TRAM1, Translocating chain-associated membrane protein 1, Homo sapiens (entries 1 to 232 of 696)

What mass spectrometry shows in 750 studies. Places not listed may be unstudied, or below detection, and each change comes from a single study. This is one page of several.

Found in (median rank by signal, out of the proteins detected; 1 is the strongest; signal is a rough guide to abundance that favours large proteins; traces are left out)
QH cells: no. 85 of 3500 (1 study)
CaOV3 cells: no. 390 of 5000 (1 study)
hepatic stellate cells: no. 480 of 6400 (1 study)
bone marrow-derived mesenchymal stromal cells: no. 170 of 650 (1 study)
NCI-H929 cells: no. 840 of 8500 (1 study)
liver sinusoidal endothelial cells: no. 810 of 6800 (1 study)
differentiated neural progenitor cells: no. 790 of 5900 (1 study)
A549 cells (Homo sapiens with Influenza B virus): no. 770 of 5300 (1 study)
Huh7 cells (Homo sapiens with MERS coronavirus): no. 910 of 6900 (1 study)
iPSC-derived endothelial cells: no. 910 of 6700 (1 study)
SW1463 cells: no. 1000 of 8600 (1 study)
bile duct: no. 780 of 4600 (1 study)
KURAMOCHI cells: no. 860 of 5100 (1 study)
A549-ACE2 cells (Homo sapiens with Severe acute respiratory syndrome-related coronavirus): no. 940 of 5700 (1 study)
cultured cancer cells: no. 1200 of 8300 (1 study)
SEM cells: no. 1200 of 8100 (1 study)
pancreas: no. 780 of 3600 (6 studies, 410 to 1700)
Ishikawa cells: no. 970 of 5400 (2 studies, 700 to 1200)
H441 cells: no. 1200 of 7600 (3 studies, 370 to 2500)
CD8+ T cell clones: no. 710 of 2800 (1 study)
OV231 cells: no. 1100 of 7200 (1 study)
cytotrophoblast progenitor cells: no. 740 of 2900 (1 study)
HFF-1 cells: no. 1000 of 5400 (3 studies, 770 to 1400)
exocrine pancreas parenchyma: no. 700 of 2500 (1 study)
HFF-1 cells (Homo sapiens with Human betaherpesvirus 5): no. 1000 of 5100 (1 study)
exocrine pancreas: no. 1100 of 5800 (2 studies, 430 to 1800)
NIH:OVCAR-3 cells: no. 1000 of 4900 (1 study)
OVCAR-3 cells: no. 1400 of 8700 (2 studies, 1200 to 1700)
microglia: no. 1300 of 7200 (1 study)
Calu-3 cells: no. 1300 of 7400 (2 studies, 910 to 1800)
cardiac fibroblasts: no. 980 of 3900 (1 study)
DKFZ-BT66 cells: no. 1200 of 5700 (1 study)
pancreatic islets: no. 1200 of 5800 (2 studies, 1100 to 1300)
AC16 cells: no. 1300 of 6500 (2 studies, 1200 to 1300)
OE33 cells: no. 1100 of 4600 (2 studies, 150 to 2000)
induced hepatocytes: no. 1200 of 5900 (1 study)
lung microvascular endothelial cells: no. 1100 of 4600 (1 study)
pericytes: no. 1300 of 6500 (1 study)
amniotic fluid cells: no. 860 of 2700 (1 study)
Calu-3 cells (Homo sapiens with Severe acute respiratory syndrome coronavirus 2): no. 1500 of 7400 (4 studies, 590 to 2200)
Capan-2 cells: no. 1200 of 4900 (1 study)
DU145 cells: no. 1400 of 6200 (2 studies, 1000 to 1700)
NUGC-4 cells: no. 840 of 2300 (1 study)
DKFZ-BT40 cells: no. 1300 of 5600 (1 study)
PEO1 cells: no. 1400 of 6300 (1 study)
cultured adipocytes: no. 1400 of 6000 (1 study)
Ramos cells: no. 1400 of 6600 (3 studies, 1200 to 3600)
A549 cells (Homo sapiens with Severe acute respiratory syndrome coronavirus 2): no. 1100 of 3600 (3 studies, 760 to 2800)
RCC4 cells: no. 1400 of 6300 (1 study)
TIG-3 cells: no. 1500 of 6700 (1 study)
OPM-2 cells: no. 1700 of 8100 (1 study)
A549 cells: no. 1500 of 6400 (23 studies, middle half 1000 to 2800)
limbal epithelial stem cells: no. 1200 of 4100 (1 study)
placenta barrier model: no. 1600 of 7000 (1 study)
skin fibroblasts: no. 1300 of 4500 (6 studies, 920 to 5000)
vertebra bone marrow: no. 1400 of 5400 (1 study)
PC-3 cells: no. 1400 of 5200 (9 studies, middle half 840 to 1600)
A549 cells (Homo sapiens with Influenza A virus): no. 1800 of 8600 (3 studies, 1100 to 2000)
pancreatic tumor epithelium: no. 1100 of 3200 (1 study)
cancer-associated fibroblasts: no. 1600 of 6700 (2 studies, 1300 to 1800)
MelJuso cells: no. 1100 of 3400 (1 study)
blood platelets: no. 1100 of 3200 (3 studies, 1100 to 2500)
kidney tubular epithelial cells: no. 1900 of 9200 (1 study)
Huh7 cells (Homo sapiens with Severe acute respiratory syndrome coronavirus 2): no. 1800 of 7600 (1 study)
JHOC-5 cells: no. 1700 of 6900 (2 studies, 990 to 2400)
fibroblasts: no. 1400 of 4700 (4 studies, 930 to 2000)
IMR-90 cells: no. 1800 of 7500 (1 study)
Huh7 cells: no. 1700 of 7300 (10 studies, middle half 1400 to 3200)
astrocytes: no. 1500 of 5600 (1 study)
articular chondrocytes: no. 1300 of 4000 (2 studies, 180 to 2400)
blood outgrowth endothelial cells: no. 1900 of 8300 (1 study)
intestinal organoid monolayers (Homo sapiens with microbial community): no. 1600 of 6300 (1 study)
JJN-3 cells: no. 1900 of 8400 (1 study)
A549 cells (Homo sapiens with Human adenovirus C serotype 5): no. 1600 of 5600 (1 study)
OE19 cells: no. 1200 of 3200 (1 study)
MKN45 cells: no. 1100 of 2400 (1 study)
HFE145 cells: no. 1100 of 2400 (1 study)
cardiac endothelial cells: no. 2000 of 8400 (1 study)
SK-MEL-28 cells: no. 2300 of 11000 (1 study)
liver endothelial cells: no. 2000 of 8400 (1 study)
spleen: no. 1300 of 3200 (1 study)
Huh7 cells (Homo sapiens with SARS coronavirus): no. 1800 of 6500 (1 study)
osteoblasts: no. 1900 of 7100 (1 study)
keratinocytes: no. 1400 of 3600 (2 studies, 770 to 2000)
pancreatic stroma: no. 1700 of 5300 (1 study)
ABC-1 cells: no. 1300 of 3300 (1 study)
temporal artery: no. 1500 of 4200 (1 study)
KBM-7 cells: no. 2000 of 7500 (1 study)
monocytes: no. 1200 of 2800 (1 study)
cultured breast cell line: no. 2000 of 6900 (1 study)
gastric cancer cell lines: no. 2000 of 7500 (1 study)
podocytes: no. 1200 of 2700 (2 studies)
CFPAC-1 cells: no. 1100 of 2300 (1 study)
glioma stem cells: no. 2000 of 7000 (3 studies, 1700 to 6200)
liver spheroids: no. 1800 of 5900 (1 study)
MDA-MB-435 cells: no. 1100 of 2000 (1 study)
peripheral blood leukocytes: no. 1500 of 4100 (1 study)
kidney organoids: no. 1600 of 4200 (1 study)
CD4+ CAR-T cells: no. 1700 of 5100 (1 study)
monocyte-derived macrophages: no. 1800 of 5700 (5 studies, 690 to 2700)
HPAC cells: no. 2000 of 6100 (1 study)
MCF7-TR cells: no. 890 of 1300 (1 study)
esophagus: no. 1900 of 5800 (3 studies, 1200 to 4000)
Caco-2 cells (Homo sapiens with Severe acute respiratory syndrome coronavirus 2): no. 1800 of 5200 (3 studies, 1600 to 2400)
HepG2 cells: no. 2100 of 7000 (16 studies, middle half 1400 to 2500)
A673 cells: no. 1900 of 5900 (2 studies, 800 to 3100)
skeletal muscle myotubes: no. 1500 of 3400 (2 studies, 1200 to 1800)
prostate cancer cells: no. 2300 of 8400 (2 studies, 980 to 3600)
platelets: no. 1500 of 3500 (3 studies, 1100 to 1900)
OECM-1 cells: no. 2100 of 6700 (1 study)
bone marrow mesenchymal stromal cells: no. 1800 of 4800 (2 studies, 780 to 2700)
glioblastoma primary cells: no. 1400 of 3200 (1 study)
HaCaT cells: no. 2400 of 9000 (2 studies, 2100 to 2700)
H226 cells: no. 1400 of 3100 (1 study)
OVSAHO cells: no. 1800 of 5000 (1 study)
LNCaP cells: no. 2000 of 6300 (4 studies, 1900 to 5900)
KM12 cells: no. 1900 of 5500 (2 studies, 1800 to 2000)
mesangial cells: no. 2100 of 6800 (1 study)
umbilical vein endothelial cells: no. 1900 of 5600 (2 studies, 1500 to 2400)
SK-OV-3 cells: no. 1800 of 4900 (2 studies, 480 to 3100)
monocytes (Homo sapiens with Zika virus): no. 1400 of 2800 (1 study)
kidney endothelial cells: no. 2400 of 8500 (1 study)
PNT1A cells: no. 1900 of 5300 (1 study)
skull bone marrow: no. 1700 of 4300 (1 study)
bronchial epithelial cells (Homo sapiens with Severe acute respiratory syndrome coronavirus 2): no. 1900 of 5400 (1 study)
SU.86.86 cells: no. 2300 of 7900 (1 study)
BE(2)-C cells: no. 2200 of 7400 (1 study)
A-498 cells: no. 1900 of 5300 (2 studies, 1700 to 2100)
pelvis bone marrow: no. 1900 of 5500 (1 study)
olfactory mucosa: no. 1500 of 3300 (1 study)
myotubes: no. 1600 of 3700 (2 studies, 1600 to 1700)
HSMM-C3 cells: no. 1700 of 4100 (1 study)
lung endothelial cells: no. 2500 of 8500 (1 study)
UMRC-2 cells: no. 1300 of 2400 (1 study)
pancreatic tumor: no. 2400 of 8200 (2 studies, 1900 to 2900)
Caco-2 cells: no. 1800 of 4500 (5 studies, 840 to 2600)
pancreatic cancer cells: no. 1900 of 5100 (2 studies, 1200 to 2700)
KYSE-270 cells: no. 2400 of 8300 (1 study)
ES-2 cells: no. 1900 of 4800 (1 study)
pericytes (Homo sapiens with Human immunodeficiency virus 1 with Severe acute respiratory syndrome coronavirus 2): no. 2200 of 6500 (1 study)
bone marrow stromal stem cells: no. 1600 of 3700 (1 study)
endothelial colony forming cells: no. 2500 of 8300 (1 study)
LS180 cells: no. 2800 of 11000 (1 study)
hepatocytes: no. 1600 of 3500 (7 studies, 590 to 1700)
HPAF-II cells: no. 1700 of 3800 (2 studies, 1400 to 2000)
HUVEC: no. 2200 of 6500 (5 studies, 960 to 3500)
AGS cells: no. 2000 of 5300 (3 studies, 1500 to 2100)
liver: no. 1900 of 4800 (16 studies, middle half 1300 to 2200)
metastatic tumor: no. 1300 of 2100 (1 study)
hepatocyte spheroids: no. 1600 of 3200 (3 studies, 1400 to 1600)
brain endothelial cells: no. 2600 of 8500 (1 study)
urothelial tumoroids: no. 1700 of 3800 (1 study)
meibomian gland carcinoma cells: no. 1700 of 3800 (1 study)
astrocytes (Homo sapiens with Severe acute respiratory syndrome coronavirus 2): no. 2100 of 5600 (1 study)
IGROV1 cells: no. 2000 of 5200 (1 study)
cholangiocytes: no. 2500 of 7500 (1 study)
MCF7 and T47D cells: no. 2500 of 7400 (1 study)
HL-60 cells: no. 2200 of 5700 (1 study)
astrocytes (Homo sapiens with Human immunodeficiency virus 1 with Severe acute respiratory syndrome coronavirus 2): no. 2100 of 5600 (1 study)
Huh-7 Lunet cells: no. 1500 of 2700 (1 study)
BT-474 cells: no. 2500 of 7700 (2 studies, 2100 to 2900)
SUM159PT cells: no. 2100 of 5600 (2 studies, 1400 to 2800)
liver metastasis: no. 2400 of 7000 (1 study)
UM-UC-3 cells: no. 2100 of 5200 (1 study)
ERα-CALUX cells: no. 2000 of 4700 (1 study)
tumor-associated macrophages: no. 2000 of 4700 (2 studies, 1300 to 2700)
MM.1S cells: no. 2100 of 5400 (5 studies, 1400 to 2700)
pericytes (Homo sapiens with Severe acute respiratory syndrome coronavirus 2): no. 2400 of 6500 (1 study)
U-87 MG cells: no. 2500 of 7400 (3 studies, 610 to 3400)
paraganglioma: no. 1700 of 3500 (1 study)
pancreatic tumor stroma: no. 1300 of 1900 (1 study)
Hs 578T cells: no. 2200 of 5800 (1 study)
H1299 cells: no. 2600 of 7500 (2 studies, 2400 to 2700)
occipital artery: no. 1900 of 4200 (1 study)
metastatic pancreatic ductal adenocarcinoma tumor: no. 2500 of 7000 (1 study)
pheochromocytoma cells: no. 1800 of 3600 (1 study)
myoblasts: no. 1300 of 2000 (1 study)
bronchial epithelial cells (Homo sapiens with Severe acute respiratory syndrome-related coronavirus): no. 2200 of 5400 (1 study)
SNU-C5 cells (Homo sapiens with Escherichia coli): no. 2900 of 9100 (1 study)
HFF-1 cells (Homo sapiens with Monkeypox virus): no. 1600 of 3000 (1 study)
low-density neutrophils: no. 1700 of 3200 (1 study)
pelvis: no. 2200 of 5400 (1 study)
RMG-1 cells: no. 1500 of 2500 (1 study)
leukemic stem/progenitor cells: no. 2700 of 7800 (1 study)
tumor pericytes: no. 2300 of 5600 (1 study)
MOLM-13 cells: no. 2600 of 7600 (2 studies)
MV4-11 cells: no. 2500 of 6700 (5 studies, 860 to 3600)
SK-N-BE(2) cells: no. 2600 of 7600 (1 study)
synovial fibroblasts: no. 2300 of 6000 (1 study)
A2780 cells: no. 2400 of 6300 (2 studies, 1700 to 3100)
iPSC-derived microglia: no. 2400 of 6500 (3 studies, 1400 to 3800)
CuFi-5 cells: no. 1800 of 3700 (1 study)
lung tumor: no. 2100 of 4700 (5 studies, 1700 to 4100)
bone marrow mesenchymal stem cells: no. 2300 of 5500 (2 studies, 2100 to 2500)
head and neck squamous cell carcinoma tumor: no. 2900 of 9200 (1 study)
UPMM2 cells: no. 1700 of 3000 (1 study)
293T cells: no. 2700 of 7600 (1 study)
MIA PaCa-2 cells: no. 2500 of 6900 (4 studies, 1700 to 4600)
NCI-H838 cells: no. 1700 of 3100 (1 study)
jejunal enterocytes: no. 2400 of 6200 (1 study)
HCT-15 cells: no. 2300 of 5400 (1 study)
muscle-tendon tissue: no. 1700 of 3000 (1 study)
iPSC-derived cardioids: no. 2100 of 4600 (1 study)
RKO cells: no. 2500 of 6500 (6 studies, 1400 to 4300)
BT-20 cells: no. 2400 of 6000 (2 studies, 1700 to 3200)
293T cells (Homo sapiens with Severe acute respiratory syndrome coronavirus 2): no. 2700 of 7600 (1 study)
olfactory neuroepithelial cells: no. 1700 of 2900 (1 study)
K029A cells: no. 2500 of 6300 (1 study)
aortic endothelial cells: no. 2500 of 6100 (2 studies)
bronchial epithelial cells: no. 2100 of 4600 (2 studies, 2000 to 2300)
Hep3B2.1-7 cells: no. 2600 of 6600 (1 study)
KM12SM cells: no. 2600 of 6700 (1 study)
NCI-H292 cells: no. 2500 of 6000 (1 study)
N/TERT-1 keratinocytes: no. 2600 of 6900 (1 study)
T cells: no. 2000 of 4000 (5 studies, 1400 to 2300)
SNU-C5 cells: no. 2900 of 8000 (1 study)
U2OS cells: no. 2600 of 6700 (10 studies, middle half 2200 to 3800)
KM12C cells: no. 2600 of 6800 (1 study)
urothelial tumor cells: no. 2000 of 3700 (1 study)
H1944 cells: no. 1700 of 2700 (1 study)
ARPE-19 cells: no. 2600 of 6600 (2 studies, 1800 to 3400)
HPNE cells: no. 2300 of 4900 (1 study)
prostate cancer organoids: no. 2700 of 7100 (1 study)
HBEC3-KT cells: no. 2200 of 4600 (1 study)
A549 cells (Homo sapiens with Simian adenovirus Y25 with Severe acute respiratory syndrome coronavirus 2): no. 2600 of 6400 (1 study)
LS174T cells: no. 2500 of 6000 (1 study)
WI-38 cells: no. 1600 of 2500 (1 study)
kidney: no. 2400 of 5400 (2 studies, 1800 to 3000)
RD cells: no. 2900 of 7700 (2 studies, 2300 to 3400)
WM239A cells: no. 2800 of 7200 (1 study)
KG-1 cells: no. 2500 of 6000 (1 study)
RH36 cells: no. 2100 of 4300 (1 study)